**NHSL2, NHS-like protein 2, Homo sapiens**

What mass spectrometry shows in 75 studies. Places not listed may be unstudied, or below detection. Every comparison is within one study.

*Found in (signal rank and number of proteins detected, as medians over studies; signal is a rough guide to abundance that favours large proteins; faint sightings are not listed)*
endothelial colony forming cells; no. 490 of 8300 (1 study)
KCNR cells; no. 1800 of 8700 (1 study)
monocytes; no. 1300 of 3900 (1 study)
iPSC-derived retinal pigment epithelium; no. 1900 of 7600 (1 study)
liver endothelial cells; no. 2500 of 8400 (1 study)
lung endothelial cells; no. 2500 of 8500 (1 study)
kidney endothelial cells; no. 2600 of 8500 (1 study)
brain endothelial cells; no. 2600 of 8500 (1 study)
Mast97 cells; no. 2700 of 8700 (1 study)
BE(2)-C cells; no. 2500 of 7400 (1 study)
cardiac endothelial cells; no. 2800 of 8400 (1 study)
blood outgrowth endothelial cells; no. 2900 of 8300 (1 study)
aortic endothelial cells; no. 2900 of 8600 (1 study)
transplanted colon organoids; no. 2700 of 6700 (1 study)
blood neutrophils; no. 2100 of 4000 (5 studies, 1600 to 2800)
SK-N-BE(2) cells; no. 2700 of 6600 (2 studies, 2000 to 3400)
neutrophils; no. 2100 of 3200 (3 studies, 1400 to 2600)
A2780 cells; no. 3200 of 7300 (1 study)
dermal microvascular endothelial cells; no. 3000 of 6500 (1 study)
HUVEC; no. 3500 of 8900 (2 studies, 2200 to 4800)
SH-SY5Y cells; no. 3700 of 9400 (5 studies, 2900 to 5800)
NB1 cells; no. 3500 of 8300 (2 studies, 2800 to 4300)
iPSC-derived cardiomyocytes; no. 4100 of 11000 (1 study)
choroid plexus organoids; no. 3200 of 6300 (1 study)
cerebral cortex; no. 3100 of 5500 (1 study)
skeletal muscle; no. 3100 of 5100 (1 study)
peripheral blood mononuclear cells; no. 3500 of 6300 (3 studies, 2600 to 3700)
memory T cells; no. 3300 of 5500 (1 study)
U-937 cells; no. 3400 of 5800 (3 studies, 2100 to 4300)
naive T cells; no. 3300 of 5400 (1 study)
HFFF2 cells; no. 3800 of 6700 (1 study)
SK-N-BE(2) cells (Homo sapiens with Human alphaherpesvirus 3); no. 3400 of 5600 (1 study)
colon goblet cells; no. 3800 of 6800 (1 study)
breast tumor; no. 3300 of 4900 (1 study)
lentoid bodies; no. 4500 of 8700 (1 study)
MRC-5 cells; no. 3800 of 5900 (1 study)
MAST109 cells; no. 4600 of 8700 (1 study)
retinal pigment epithelium; no. 4300 of 7100 (1 study)
thoracic aorta; no. 4200 of 6800 (1 study)
brain microvascular endothelial cells; no. 4100 of 6500 (2 studies, 3200 to 5100)
peripheral blood leukemia cells; no. 3900 of 5800 (1 study)
embryoid bodies; no. 4900 of 8900 (1 study)
skin tumor; no. 4200 of 6500 (1 study)
SKM-1 cells; no. 4100 of 6000 (1 study)
mesenchymal stem cells; no. 4400 of 6800 (1 study)
MRC-5 cells (Homo sapiens with Simian adenovirus Y25 with Severe acute respiratory syndrome coronavirus 2); no. 4100 of 5900 (1 study)
MM1 cells; no. 4100 of 5900 (1 study)
D283 Med cells; no. 5200 of 9600 (1 study)
umbilical vein endothelial cells; no. 4400 of 6500 (1 study)
KG-1 cells; no. 4200 of 6000 (1 study)
EA.hy926 cells; no. 4800 of 7900 (2 studies, 4200 to 5500)
U1 cells (Homo sapiens with Human immunodeficiency virus 1); no. 4500 of 6400 (1 study)
lymphoma cell lines; no. 5400 of 9100 (1 study)
medulloblastoma; no. 5300 of 8200 (1 study)
medulloblastoma tumor; no. 5400 of 8300 (1 study)
mobilized peripheral blood CD34+ cells; no. 5600 of 8300 (1 study)
embryonic stem cells; no. 5900 of 8900 (1 study)
foreskin fibroblasts; no. 5900 of 8800 (1 study)
COR-L24 cells; no. 5800 of 8500 (1 study)
Merkel cell carcinoma xenograft tumor (Homo sapiens with Mus musculus); no. 7100 of 11000 (1 study)

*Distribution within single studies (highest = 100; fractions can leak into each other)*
HCC1187 cells 100, HCC1937 cells 39, SK-BR-3 cells 24, BT-549 cells 24, down to LCC2 cells 19
HCC1419 cells 100, MDA-MB-157 cells 23, HCC1143 cells 20, HCC38 cells 14, down to T47D cells 10
SUM185PE cells 100, HCC1937 cells 31, MDA-MB-453 cells 22, HCC1599 cells 16, down to BT-549 cells 13
SK-N-AS cells 100, HEK293T cells 24, Jurkat cells 15, CAL-33 cells 13

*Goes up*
embryoid body differentiation vs undifferentiated stem cells, in embryoid bodies differentiated from human HS980 embryonic stem cells vs human HS980 embryonic stem cells: 1.6-fold (n=3)
doxycycline-induced SPG7 E409Q vs uninduced (DMSO), in human HEK cells with inducible His-tagged SPG7: 1.9-fold (n=5)
induced hepatocytes vs iPSCs, both control, in induced hepatocytes differentiated from human iPSCs in culture vs human induced pluripotent stem cells: 1.6-fold (n=5)
100 nM crenolanib vs DMSO control, in human MOLM-14 acute myeloid leukemia cells: 2.3-fold (n=3)
crenolanib plus HPI-1 combination vs DMSO control, in human MOLM-14 acute myeloid leukemia cells: 1.6-fold (n=3)

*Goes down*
14 days of differentiation (PBS) vs undifferentiated, in human neural stem cells differentiated in culture for 14 days vs human neural stem cells in culture: 4-fold (n=3)
rosiglitazone vs solvent control, in adipocytes differentiated in culture from stromal vascular fraction cells of human subcutaneous adipose tissue: 1.8-fold (n=7)
MG132 vs DMSO in cysteine-free medium, in human HEK293T cells: 1.6-fold (n=4)
day 7 of neuronal induction vs undifferentiated iPSCs, in human iPSC-derived cells carrying doxycycline-inducible NGN2, cultured feeder-free: quantified only in iPSC (n=3)
passage 0 vs day 17 of differentiation, in human induced pluripotent stem cells differentiated into keratinocytes in culture: 1.6-fold (n=5)
48 h after enzymatic dissociation vs undissociated monolayer, in human induced pluripotent stem cell-derived retinal pigment epithelium monolayers: 1.6-fold (n=3)
differentiation for 10 days vs undifferentiated, wild type, in human SH-SY5Y neuroblastoma cells: quantified only in WT undifferentiated (n=3)

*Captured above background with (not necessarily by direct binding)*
wild-type KRAS PhastID pull-down vs no-bait control, in PhastID proximity-labeling streptavidin pull-downs from human A549 cells: 11-fold (n=3)
KRAS G12D PhastID pull-down vs no-bait control, in PhastID proximity-labeling streptavidin pull-downs from human A549 cells: 5.1-fold (n=3)

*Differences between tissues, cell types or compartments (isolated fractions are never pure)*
late vs early endosomes, infected without amphotericin B, in Homo sapiens A549 cells: 2.5-fold lower (n=3)

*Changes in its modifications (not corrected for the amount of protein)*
S1017 phosphorylation (Q5HYW2): 10% serum (10 min) vs untreated, in human cardiac myocytes (HCM) in culture: 160-fold higher (n=4)
S1034 phosphorylation (Q5HYW2): 30 min anti-IgM stimulation vs unstimulated, both with DMSO solvent, in human BL-2 Burkitt lymphoma cells: 2-fold higher (n=2)
S1034 phosphorylation (Q5HYW2): 10% serum (10 min) vs untreated, in human BT-474 cells: 3.2-fold higher (n=4)
S1034 phosphorylation (Q5HYW2): 10% serum (10 min) vs untreated, in human cardiac myocytes (HCM) in culture: 2.5-fold higher (n=4)
S1034 phosphorylation (Q5HYW2): 10% serum (10 min) vs untreated, in human ML-1 cells: 2.4-fold higher (n=4)
S1061 phosphorylation (Q5HYW2): 10% serum (10 min) vs untreated, in human cardiac myocytes (HCM) in culture: 13-fold higher (n=4)
S1061 phosphorylation (Q5HYW2): 10% serum (10 min) vs untreated, in human ML-1 cells: 8.7-fold higher (n=4)
S1143 phosphorylation (Q5HYW2): 1 day vs 0 min of differentiation, in human pluripotent stem cells differentiating into cerebral organoids: 1.3-fold lower (n=4)
S1143 phosphorylation (Q5HYW2): 4 days vs 0 min of differentiation, in human pluripotent stem cells differentiating into cerebral organoids: 2-fold lower (n=4)
S1143 phosphorylation (Q5HYW2): 8 days vs 0 min of differentiation, in human pluripotent stem cells differentiating into cerebral organoids: 2.9-fold lower (n=4)
S1151 phosphorylation (Q5HYW2): 10% serum (10 min) vs untreated, in human cardiac myocytes (HCM) in culture: 11-fold higher (n=4)
S1194 phosphorylation (Q5HYW2): 10% serum (10 min) vs untreated, in human ML-1 cells: 6.9-fold higher (n=4)
S1214 phosphorylation (Q5HYW2): 10% serum (10 min) vs untreated, in human BT-474 cells: 2.1-fold lower (n=4)
S179 phosphorylation (Q5HYW2): 10% serum (10 min) vs untreated, in human ML-1 cells: 1.5-fold higher (n=4)
S195 phosphorylation (Q5HYW2): MitoQ vs untreated, in human BE(2)-C MYCN-amplified neuroblastoma cells: 3.6-fold lower (n=3)
S195 phosphorylation (Q5HYW2): 10% serum (10 min) vs untreated, in human cardiac myocytes (HCM) in culture: 1.7-fold higher (n=4)
S195 phosphorylation (F5H593): overnight delay vs direct processing, both snap-frozen, in mononuclear cells from acute myeloid leukemia patient blood, snap-frozen: quantified only in overnight, snap-frozen (n=2)
S195 phosphorylation (Q5HYW2): 10% serum (10 min) vs untreated, in human ML-1 cells: 1.6-fold higher (n=4)
S262 phosphorylation (Q5HYW2): 10% serum (10 min) vs untreated, in human ML-1 cells: 6.9-fold higher (n=4)
S266 phosphorylation (Q5HYW2): 10% serum (10 min) vs untreated, in human cardiac myocytes (HCM) in culture: 7.5-fold higher (n=4)
S266 phosphorylation (Q5HYW2): 10% serum (10 min) vs untreated, in human ML-1 cells: 3.6-fold higher (n=4)
S293 phosphorylation (Q5HYW2): 10% serum (10 min) vs untreated, in human cardiac myocytes (HCM) in culture: 2.5-fold lower (n=4)
S339 phosphorylation (Q5HYW2): 10% serum (10 min) vs untreated, in human ML-1 cells: 21-fold higher (n=4)
S342 phosphorylation (Q5HYW2): 10% serum (10 min) vs untreated, in human BT-474 cells: 80-fold higher (n=4)
S342 phosphorylation (Q5HYW2): 10% serum (10 min) vs untreated, in human cardiac myocytes (HCM) in culture: 2.1-fold higher (n=4)
S342 phosphorylation (Q5HYW2): 10% serum (10 min) vs untreated, in human ML-1 cells: 1.9-fold higher (n=4)
S342 phosphorylation (Q5HYW2): 4 days vs 0 min of differentiation, in human pluripotent stem cells differentiating into cerebral organoids: 2-fold lower (n=4)
S342 phosphorylation (Q5HYW2): 8 days vs 0 min of differentiation, in human pluripotent stem cells differentiating into cerebral organoids: 2.4-fold lower (n=4)
S419 phosphorylation (Q5HYW2): 10% serum (10 min) vs untreated, in human ML-1 cells: 3.1-fold lower (n=4)
S423 phosphorylation (Q5HYW2): 10% serum (10 min) vs untreated, in human cardiac myocytes (HCM) in culture: 6.3-fold lower (n=4)
S423 phosphorylation (Q5HYW2): 10% serum (10 min) vs untreated, in human ML-1 cells: 2.2-fold lower (n=4)
S466 phosphorylation (A0A1W2PQQ1): VEGFA (5 min) vs untreated, in human coronary artery endothelial cells in culture: 2.6-fold higher (n=4)
S536 phosphorylation (Q5HYW2): 10% serum (10 min) vs untreated, in human ML-1 cells: 1.5-fold lower (n=4)
S691 phosphorylation (Q5HYW2): 10% serum (10 min) vs untreated, in human BT-474 cells: 9.2-fold lower (n=4)
S759 phosphorylation (Q5HYW2): 10% serum (10 min) vs untreated, in human ML-1 cells: 2.8-fold higher (n=4)
S770 phosphorylation (Q5HYW2): 10% serum (10 min) vs untreated, in human BT-474 cells: 1.7-fold lower (n=4)
S770 phosphorylation (Q5HYW2): 10% serum (10 min) vs untreated, in human ML-1 cells: 2-fold higher (n=4)
S801 phosphorylation (Q5HYW2): 10% serum (10 min) vs untreated, in human ML-1 cells: 2.2-fold higher (n=4)
S835 and/or S837 and/or S839 phosphorylation (Q5HYW2): 1Ins analog (10 nM, 15 min) vs unstimulated, in human SH-SY5Y neuroblastoma cells, serum-starved for 4 h: 1.7-fold higher (n=6)
S847 phosphorylation (Q5HYW2): 1Ins analog (10 nM, 15 min) vs unstimulated, in human SH-SY5Y neuroblastoma cells, serum-starved for 4 h: quantified only in 1Ins analog (n=6)
S883 phosphorylation (Q5HYW2): 10% serum (10 min) vs untreated, in human cardiac myocytes (HCM) in culture: 26-fold higher (n=4)
S883 phosphorylation (Q5HYW2): 10% serum (10 min) vs untreated, in human ML-1 cells: 540-fold higher (n=4)
S890 phosphorylation (Q5HYW2): 10% serum (10 min) vs untreated, in human cardiac myocytes (HCM) in culture: 12-fold higher (n=4)
S899 phosphorylation (Q5HYW2): 10% serum (10 min) vs untreated, in human BT-474 cells: 8.7-fold higher (n=4)
S899 phosphorylation (Q5HYW2): 10% serum (10 min) vs untreated, in human cardiac myocytes (HCM) in culture: 7.7-fold higher (n=4)
S899 phosphorylation (Q5HYW2): 10% serum (10 min) vs untreated, in human ML-1 cells: 6.2-fold higher (n=4)
T341 phosphorylation (Q5HYW2): 10% serum (10 min) vs untreated, in human ML-1 cells: 16-fold higher (n=4)
T347 and/or S349 and/or S350 phosphorylation (F5H593): overnight delay vs direct processing, both snap-frozen, in mononuclear cells from acute myeloid leukemia patient blood, snap-frozen: quantified only in overnight, snap-frozen (n=2)
T686 phosphorylation (Q5HYW2): 10% serum (10 min) vs untreated, in human cardiac myocytes (HCM) in culture: 1.6-fold lower (n=4)
T686 phosphorylation (Q5HYW2): 10% serum (10 min) vs untreated, in human ML-1 cells: 1.6-fold lower (n=4)
T867 phosphorylation (Q5HYW2): 10% serum (10 min) vs untreated, in human ML-1 cells: 1.6-fold higher (n=4)
T922 phosphorylation (Q5HYW2): 10% serum (10 min) vs untreated, in human ML-1 cells: 1.6-fold lower (n=4)
T950 phosphorylation (Q5HYW2): 10% serum (10 min) vs untreated, in human cardiac myocytes (HCM) in culture: 10-fold higher (n=4)
T950 phosphorylation (Q5HYW2): 10% serum (10 min) vs untreated, in human ML-1 cells: 100-fold higher (n=4)
Y1012 phosphorylation (Q5HYW2): 10% serum (10 min) vs untreated, in human cardiac myocytes (HCM) in culture: 63-fold lower (n=4)
Y895 phosphorylation (Q5HYW2): 10% serum (10 min) vs untreated, in human cardiac myocytes (HCM) in culture: 3.3-fold higher (n=4)
Y895 phosphorylation (Q5HYW2): 10% serum (10 min) vs untreated, in human ML-1 cells: 5.3-fold higher (n=4)